**Major sperm protein 77/79 (msp-77), Caenorhabditis elegans**

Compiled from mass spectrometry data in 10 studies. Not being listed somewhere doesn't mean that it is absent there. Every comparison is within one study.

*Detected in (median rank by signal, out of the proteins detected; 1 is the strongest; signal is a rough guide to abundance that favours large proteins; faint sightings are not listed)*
• whole body | no. 650 of 5100 (3 studies, 540 to 960)
• whole organism | no. 690 of 4200 (2 studies, 180 to 1200)
• intestine | no. 1400 of 2200 (1 study)
• whole animal | no. 2000 of 3600 (2 studies, 1000 to 2900)

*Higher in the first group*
• adult day 10 vs adult day 5, in single whole adult Caenorhabditis elegans worms: 2.4× (n=10)
• added Hsp17 vs no added chaperone, in soluble fraction of lysate from non-synchronized hsp-17 deletion Caenorhabditis elegans heated at 37 °C: 1.5× (n=4)
• added Sip1 vs no added chaperone, in soluble fraction of lysate from non-synchronized hsp-17 deletion Caenorhabditis elegans heated at 37 °C: 1.7× (n=4)
• 200 µg/mL silica nanoparticles vs water mock control, in whole 4-day-old adult Caenorhabditis elegans EG1285 unc-47p::GFP GABAergic reporter worms: 2× (n=6)

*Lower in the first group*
• adult day 5 vs adult day 1, in single whole adult Caenorhabditis elegans worms: 2× (n=11)